# RBM6 RNA binding motif protein 6, Sus scrofa [F1SPQ9]

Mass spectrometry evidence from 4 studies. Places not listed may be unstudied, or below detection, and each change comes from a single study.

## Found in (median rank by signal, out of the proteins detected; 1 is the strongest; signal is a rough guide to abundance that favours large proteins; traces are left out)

granulosa cells; #1300 of 4300 (1 study)
endometrium; #2500 of 5100 (1 study)
pancreatic ductal organoids; #4300 of 8300 (1 study)
anterior pituitary cells; #4000 of 6400 (1 study)